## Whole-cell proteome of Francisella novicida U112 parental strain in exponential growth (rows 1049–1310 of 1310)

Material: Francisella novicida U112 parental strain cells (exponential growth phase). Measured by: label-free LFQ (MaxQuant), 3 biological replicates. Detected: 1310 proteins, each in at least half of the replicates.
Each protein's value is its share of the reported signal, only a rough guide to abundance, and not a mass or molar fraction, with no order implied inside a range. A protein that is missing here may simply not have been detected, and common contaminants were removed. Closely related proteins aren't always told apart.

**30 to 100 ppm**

| gene | protein id | name |
| --- | --- | --- |
| ampD | A0Q850 | 1,6-anhydro-N-acetylmuramyl-L-alanine amidase AmpD |
| anmK | A0Q7I7 | Anhydro-N-acetylmuramic acid kinase |
| ansB | A0Q5D5 | Periplasmic L-asparaginase II |
| asnB | A0Q6F8 | asparagine synthase (glutamine-hydrolyzing) |
| atpB | A0Q8E5 | ATP synthase subunit a |
| bglX | A0Q7X6 | beta-N-acetylhexosaminidase |
| blc | A0Q4B9 | Outer membrane lipoprotein Blc |
| cas12a | A0Q7Q2 | CRISPR-associated endonuclease Cas12a |
| cls | A0Q6A0 | cardiolipin synthase |
| comL | A0Q7C9 | Outer membrane protein assembly factor BamD |
| cydC | A0Q5L9 | ABC-type transport ATP-binding protein CydC |
| cydD | A0Q5M0 | ABC-type transport ATP-binding protein CydD |
| fadE | A0Q7U0 | Acyl-coenzyme A dehydrogenase |
| fimT | A0Q5P1 | Type II secretion system protein H |
| FTN_0004 | A0Q3V0 | Aspartate/glutamate transporter |
| FTN_0017 | A0Q3W3 | Phage integrase |
| FTN_0031 | A0Q3X7 | Transcriptional regulator, LysR family |
| FTN_0037 | A0Q3Y3 | Uncharacterized protein |
| FTN_0045 | A0Q3Z1 | Uncharacterized protein |
| FTN_0050 | A0Q3Z6 | Type VI secretion system baseplate subunit TssF |
| FTN_0052 | A0Q3Z8 | Uncharacterized protein |
| FTN_0067 | A0Q413 | Uncharacterized protein |
| FTN_0072 | A0Q418 | LPS fatty acid acyltransferase |
| FTN_0082 | A0Q428 | Predicted hydrolase of the HAD superfamily |
| FTN_0090 | A0Q436 | Acid phosphatase |
| FTN_0094 | A0Q440 | Transcriptional regulator, LysR family |
| FTN_0130 | A0Q476 | Glycosyl transferase, group 1 |
| FTN_0143 | A0Q489 | Monovalent cation:proton antiporter |
| FTN_0205 | A0Q4F0 | DUF58 domain-containing protein |
| FTN_0209 | A0Q4F4 | TPR repeat protein |
| FTN_0210 | A0Q4F5 | DUF7939 domain-containing protein |
| FTN_0219 | A0Q4G4 | MutT/nudix family protein |
| FTN_0300 | A0Q4P1 | Glycosyl transferase, group 2 |
| FTN_0307 | A0Q4P8 | Pilus assembly protein |
| FTN_0313 | A0Q4Q4 | Acetyltransferase |
| FTN_0316 | A0Q4Q7 | Alanine racemase |
| FTN_0320 | A0Q4R1 | Uncharacterized protein |
| FTN_0324 | A0Q4R5 | Uncharacterized protein |
| FTN_0367 | A0Q4V7 | Phage integrase |
| FTN_0392 | A0Q4Y0 | Transcriptional regulator, LysR family |
| FTN_0395 | A0Q4Y3 | Transcriptional regulator, ArsR family |
| FTN_0396 | A0Q4Y4 | Uncharacterized protein |
| FTN_0435 | A0Q523 | Glutamine amidotransferase, class I |
| FTN_0450 | A0Q538 | Uncharacterized protein |
| FTN_0452 | A0Q540 | Uncharacterized protein |
| FTN_0455 | A0Q543 | protein-glutamate O-methyltransferase |
| FTN_0456 | A0Q544 | Signal transduction protein with a PAS, a PAC, an EAL and a GGDEF domain |
| FTN_0489 | A0Q570 | NTP pyrophosphohydrolase MazG-like domain-containing protein |
| FTN_0491 | A0Q572 | Uncharacterized protein |
| FTN_0523 | A0Q5A3 | Uncharacterized protein |
| FTN_0534 | A0Q5B4 | Conserved hypothetical membrane protein |
| FTN_0566 | A0Q5E6 | Mechanosensitive ion channel protein |
| FTN_0576 | A0Q5F6 | DUF2147 domain-containing protein |
| FTN_0655 | A0Q5N2 | Ribosomal RNA small subunit methyltransferase D |
| FTN_0658 | A0Q5N5 | Uncharacterized protein |
| FTN_0659 | A0Q5N6 | Lipopolysaccharide export system permease protein LptF |
| FTN_0700 | A0Q5S7 | L-Ala-D/L-Glu epimerase |
| FTN_0716 | A0Q5U3 | Uncharacterized protein |
| FTN_0722 | A0Q5U9 | L-lysine 2,3-aminomutase |
| FTN_0744 | A0Q5X0 | Uncharacterized protein |
| FTN_0779 | A0Q605 | TolC family protein |
| FTN_0806 | A0Q629 | beta-N-acetylhexosaminidase |
| FTN_0810 | A0Q633 | ROK family protein |
| FTN_0817 | A0Q640 | Uncharacterized protein |
| FTN_0822 | A0Q645 | Para-aminobenzoate synthase component I |
| FTN_0829 | A0Q652 | Conserved hypothetical membrane protein |
| FTN_0835 | A0Q658 | Uncharacterized protein |
| FTN_0862 | A0Q685 | PAC domain-containing protein |
| FTN_0867 | A0Q690 | Putative pre-16S rRNA nuclease |
| FTN_0880 | A0Q6A3 | Uncharacterized protein |
| FTN_0881 | A0Q6A4 | Fe2+/Zn2+ uptake regulator protein |
| FTN_0889 | A0Q6B2 | Transcriptional regulator, cro/C1-type HTH domain |
| FTN_0934 | A0Q6F7 | Microcin J25-processing protein McjB C-terminal domain-containing protein |
| FTN_0939 | A0Q6G2 | Uncharacterized protein |
| FTN_0944 | A0Q6G7 | Uncharacterized protein |
| FTN_0960 | A0Q6I3 | Methylamine utilization protein MauE |
| FTN_0966 | A0Q6I9 | Uncharacterized protein |
| FTN_1022 | A0Q6P4 | Uncharacterized protein |
| FTN_1071 | A0Q6U3 | Uncharacterized protein |
| FTN_1103 | A0Q6X4 | Bacterial lipoprotein FTN_1103 |
| FTN_1104 | A0Q6X5 | Uncharacterized protein |
| FTN_1117 | A0Q6Y8 | ATP binding protein |
| FTN_1147 | A0Q718 | Glutamine amidotransferases class-II family protein |
| FTN_1151 | A0Q722 | Uncharacterized protein |
| FTN_1154 | A0Q725 | Type I restriction-modification system, subunit S |
| FTN_1239 | A0Q7A5 | 5-formyltetrahydrofolate cyclo-ligase |
| FTN_1244 | A0Q7B0 | Uncharacterized protein |
| FTN_1252 | A0Q7B8 | Choloylglycine hydrolase family protein |
| FTN_1269 | A0Q7D5 | Uncharacterized protein |
| FTN_1271 | A0Q7D7 | Ribosomal RNA small subunit methyltransferase E |
| FTN_1274 | A0Q7E0 | Transcriptional regulator, AraC family |
| FTN_1280 | A0Q7E6 | Tryptophan repressor binding protein-like flavidoxin |
| FTN_1312 | A0Q7H3 | Uncharacterized protein |
| FTN_1313 | A0Q7H4 | Uncharacterized protein |
| FTN_1320 | A0Q7I1 | Uncharacterized protein |
| FTN_1343 | A0Q7K3 | MnmC-like methyltransferase domain-containing protein |
| FTN_1362 | A0Q7M2 | Uncharacterized protein |
| FTN_1387 | A0Q7P2 | Uncharacterized protein |
| FTN_1388 | A0Q7P3 | Oxidoreductase |
| FTN_1392 | A0Q7P7 | Rhodanese-related sulfurtransferase |
| FTN_1413 | A0Q7R7 | Replication-associated recombination protein A |
| FTN_1440 | A0Q7U3 | Uncharacterized protein |
| FTN_1454 | A0Q7V7 | NAD/FAD-binding protein |
| FTN_1459 | A0Q7W2 | Short chain dehydrogenase |
| FTN_1488 | A0Q7Z0 | Prophage maintenance system killer protein (DOC) |
| FTN_1490 | A0Q7Z2 | Uncharacterized protein |
| FTN_1516 | A0Q816 | Uncharacterized protein |
| FTN_1531 | A0Q831 | Uncharacterized protein |
| FTN_1611 | A0Q8A6 | Major facilitator superfamily domain-containing protein 1 |
| FTN_1618 | A0Q8B2 | Uncharacterized protein |
| FTN_1665 | A0Q8F7 | Magnesium chelatase |
| FTN_1684 | A0Q8H6 | Pyridoxal-dependent decarboxylase |
| FTN_1697 | A0Q8I9 | Galactose mutarotase |
| FTN_1713 | A0Q8K5 | Uncharacterized protein |
| FTN_1736 | A0Q8M3 | Uncharacterized protein |
| FTN_1753 | A0Q8N9 | Rieske (2Fe-2S) domain protein |
| FTN_1760 | A0Q8P6 | Zinc-binding alcohol dehydrogenase |
| ftsB | A0Q5K0 | Cell division protein FtsB |
| galP1 | A0Q5R4 | Galactose-proton symporter, major facilitator superfamily (MFS) transport protein |
| gph | A0Q5G2 | Phosphoglycolate phosphatase |
| hemD | A0Q7N0 | Uroporphyrinogen-III synthase |
| hemG | A0Q7F3 | Protoporphyrinogen oxidase |
| hemN | A0Q8C0 | Heme chaperone HemW |
| holA | A0Q4B8 | DNA polymerase III, delta subunit |
| holB | A0Q5D1 | DNA polymerase III subunit delta |
| hrpA | A0Q7T5 | HrpA-like helicase |
| hslR | A0Q5T9 | Heat shock protein 15 |
| iscS | A0Q7B1 | Cysteine desulfurase |
| kdoH1 | A0Q576 | BNR/Asp-box repeat protein |
| kdpE | A0Q8K6 | Two-component response regulator |
| lnt | A0Q6T9 | Apolipoprotein N-acyltransferase |
| lpcC | A0Q7B9 | Glycosyl transferase, group 1 |
| lpxE | A0Q504 | undecaprenyl-diphosphate phosphatase |
| lpxH | A0Q5A8 | UDP-2,3-diacylglucosamine hydrolase |
| lpxK | A0Q8A0 | Tetraacyldisaccharide 4'-kinase |
| lysP | A0Q4N7 | Lysine:H+ symporter |
| mltA | A0Q7F2 | Membrane-bound lytic murein transglycosylase A |
| mraY | A0Q5C1 | Phospho-N-acetylmuramoyl-pentapeptide-transferase |
| murE | A0Q5A0 | UDP-N-acetylmuramyl-tripeptide synthetase |
| murG | A0Q766 | UDP-N-acetylglucosamine--N-acetylmuramyl-(pentapeptide) pyrophosphoryl-undecaprenol N-acetylglucosamine transferase |
| naoX | A0Q7P6 | Uncharacterized NAD(FAD)-dependent dehydrogenase |
| nth | A0Q6Q7 | Endonuclease III |
| nudH | A0Q852 | RNA pyrophosphohydrolase |
| nupC | A0Q894 | Nucleoside permease NUP family protein |
| pdpC | A0Q7I0 | Uncharacterized protein |
| phnA | A0Q6J4 | Phosphonoacetate hydrolase |
| phrB | A0Q6Z2 | Deoxyribodipyrimidine photolyase |
| pilN | A0Q711 | Type IV pili associated protein |
| pilO | A0Q710 | Type IV pili glycosylation protein |
| prmA | A0Q6L1 | Ribosomal protein L11 methyltransferase |
| radA | A0Q4Y7 | DNA repair protein RadA |
| recG | A0Q4S6 | ATP-dependent DNA helicase RecG |
| recX | A0Q469 | Regulatory protein RecX |
| rhtB | A0Q7Q6 | Homoserine/threonine efflux family protein |
| rimK | A0Q499 | Glutathione synthase/ribosomal protein S6 modification enzyme |
| rlmH | A0Q842 | Ribosomal RNA large subunit methyltransferase H |
| rnhA | A0Q6W0 | Ribonuclease H |
| rnhB | A0Q7F9 | Ribonuclease HII |
| rnpA | A0Q421 | ribonuclease P protein component |
| rsmI | A0Q426 | Ribosomal RNA small subunit methyltransferase I |
| rsmJ | A0Q814 | Ribosomal RNA small subunit methyltransferase J |
| selO | A0Q6V3 | Protein adenylyltransferase SelO |
| sun | A0Q7K7 | 16S rRNA (cytosine(967)-C(5))-methyltransferase |
| tilS | A0Q7B6 | tRNA(Ile)-lysidine synthase |
| tolA | A0Q4U5 | Group A colicin translocation tolA protein |
| trmD | A0Q859 | tRNA (guanine-N(1)-)-methyltransferase |
| trpD | A0Q8R1 | Anthranilate phosphoribosyltransferase |
| ubiF | A0Q7A2 | 2-octaprenyl-3-methyl-6-methoxy-1,4-benzoquinol hydroxylase |
| ung | A0Q7Y8 | Uracil-DNA glycosylase |
| uvrC | A0Q5Q7 | UvrABC system protein C |
| vanY | A0Q6J0 | D-alanyl-D-alanine carboxypeptidase |
| xerC | A0Q813 | Tyrosine recombinase XerC |
| xerD | A0Q857 | Tyrosine recombinase XerD |
| ybeY | A0Q6T7 | Endoribonuclease YbeY |

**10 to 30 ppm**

| gene name | accession | protein name |
| --- | --- | --- |
| ampG | A0Q8D4 | Peptide-acetyl-coenzyme A transporter (PAT) family protein |
| aspC | A0Q8L2 | Aminotransferase |
| cbpA | A0Q7Y7 | Chitin-binding protein |
| cca | A0Q8A2 | CCA-adding enzyme |
| corA | A0Q3V1 | Divalent inorganic cation transporter |
| dinB | A0Q6K9 | DNA polymerase IV |
| eriC | A0Q8M4 | Cl-:H+ antiporter |
| fadD | A0Q7T9 | Long-chain-fatty-acid--CoA ligase |
| FTN_0016 | A0Q3W2 | Uncharacterized protein |
| FTN_0027 | A0Q3X3 | Uncharacterized protein |
| FTN_0058 | A0Q404 | beta-fructofuranosidase |
| FTN_0083 | A0Q429 | Uncharacterized protein |
| FTN_0095 | A0Q441 | Nitroreductase |
| FTN_0101 | A0Q447 | Transcriptional regulator, LysR family |
| FTN_0140 | A0Q486 | ABC-type anion transport system, duplicated permease component |
| FTN_0151 | A0Q496 | ABC-type nitrate/sulfonate/bicarbonate transport system, ATPase component |
| FTN_0153 | A0Q498 | RimI-like acetyltransferase |
| FTN_0207 | A0Q4F2 | von Willebrand factor type A domain protein |
| FTN_0208 | A0Q4F3 | Hypothetical membrane protein with von Willebrand factor type A domain |
| FTN_0267 | A0Q4L1 | Uncharacterized protein |
| FTN_0305 | A0Q4P6 | Pilus assembly protein |
| FTN_0306 | A0Q4P7 | Pilus assembly protein |
| FTN_0308 | A0Q4P9 | Uncharacterized protein |
| FTN_0342 | A0Q4T3 | Permease |
| FTN_0359 | A0Q4V0 | Short-chain alcohol dehydrogenase-like dehydrogenase |
| FTN_0362 | A0Q4V3 | Deoxyribodipyrimidine photolyase-related protein |
| FTN_0371 | A0Q4W1 | Uncharacterized protein |
| FTN_0389 | A0Q4X7 | Type IV pili, pilus assembly protein |
| FTN_0548 | A0Q5C8 | Sulfurtransferase |
| FTN_0581 | A0Q5G1 | Phospholipase D family protein |
| FTN_0586 | A0Q5G6 | DUF1543 domain-containing protein |
| FTN_0596 | A0Q5H6 | Uncharacterized protein |
| FTN_0599 | A0Q5H9 | Gamma-glutamylcyclotransferase |
| FTN_0670 | A0Q5P7 | Uncharacterized protein |
| FTN_0703 | A0Q5T0 | Type I restriction-modification system, subunit S |
| FTN_0709 | A0Q5T6 | Uncharacterized protein |
| FTN_0718 | A0Q5U5 | Membrane fusion protein |
| FTN_0721 | A0Q5U8 | Uncharacterized protein |
| FTN_0761 | A0Q5Y7 | Radical SAM family protein |
| FTN_0776 | A0Q602 | DNA 3-5 helicase |
| FTN_0785 | A0Q610 | Isochorismatase family protein |
| FTN_0875 | A0Q698 | Metabolite:H+ symporter (MHS) family |
| FTN_0894 | A0Q6B7 | GDSL-like lipolytic enzyme |
| FTN_0929 | A0Q6F2 | Uncharacterized protein |
| FTN_0932 | A0Q6F5 | ABC transporter, ATP-binding protein |
| FTN_0954 | A0Q6H7 | Histidine acid phosphatase |
| FTN_0987 | A0Q6L0 | tRNA-dihydrouridine synthase |
| FTN_1006 | A0Q6M9 | Transporter-associated protein, HlyC/CorC family |
| FTN_1085 | A0Q6V6 | Uncharacterized protein |
| FTN_1129 | A0Q700 | Major facilitator superfamily (MFS) transport protein |
| FTN_1160 | A0Q731 | VacJ like lipoprotein |
| FTN_1161 | A0Q732 | Uncharacterized protein |
| FTN_1212 | A0Q778 | Glycosyl transferase, group 1 |
| FTN_1257 | A0Q7C3 | Uncharacterized protein |
| FTN_1260 | A0Q7C6 | Hypothetical membrane protein |
| FTN_1300 | A0Q7G6 | Transcriptional regulator, LysR family |
| FTN_1314 | A0Q7H5 | Uncharacterized protein |
| FTN_1318 | A0Q7H9 | Uncharacterized protein |
| FTN_1393 | A0Q7P8 | Transcriptional regulator, ArsR family |
| FTN_1455 | A0Q7V8 | Uncharacterized protein |
| FTN_1528 | A0Q828 | Methylated DNA-protein cysteine methyltransferase |
| FTN_1580 | A0Q875 | DNA helicase |
| FTN_1586 | A0Q881 | Major facilitator superfamily domain-containing protein 1 |
| FTN_1616 | A0Q8B0 | N-formylglutamate amidohydrolase |
| FTN_1732 | A0Q8L9 | Mg-dependent DNase |
| hemK | A0Q843 | Release factor glutamine methyltransferase |
| ispE | A0Q492 | 4-diphosphocytidyl-2-C-methyl-D-erythritol kinase |
| lysA | A0Q830 | Diaminopimelate decarboxylase |
| murC | A0Q425 | UDP-N-acetylmuramate--L-alanine ligase |
| mutT | A0Q688 | 8-oxo-dGTP diphosphatase |
| nnrD | A0Q5S9 | Bifunctional NAD(P)H-hydrate repair enzyme |
| nuoH | A0Q8G5 | NADH-quinone oxidoreductase subunit H |
| panD | A0Q7L4 | Aspartate 1-decarboxylase |
| priA | A0Q4D4 | Primosomal protein N |
| queG | A0Q5Z9 | Epoxyqueuosine reductase |
| recB | A0Q7L7 | RecBCD enzyme subunit RecB |
| recC | A0Q7L9 | RecBCD enzyme subunit RecC |
| recD | A0Q7L6 | RecBCD enzyme subunit RecD |
| ruvC | A0Q6P9 | Crossover junction endodeoxyribonuclease RuvC |
| tadA | A0Q4A5 | tRNA-specific adenosine deaminase |
| tag | A0Q5Q0 | 3-methyladenine DNA glycosylase |
| tdk | A0Q6T2 | Thymidine kinase |
| tpm | A0Q3W9 | Thiopurine S-methyltransferase |
| xseA | A0Q739 | Exodeoxyribonuclease 7 large subunit |

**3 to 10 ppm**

| gene | protein id | protein |
| --- | --- | --- |
| FTN_0701 | A0Q5S8 | Uncharacterized protein |
| FTN_1099 | A0Q6X0 | Transcriptional regulator, LysR family |
| FTN_1457 | A0Q7W0 | Uncharacterized protein |
| glxK | A0Q5Q1 | Glycerate kinase |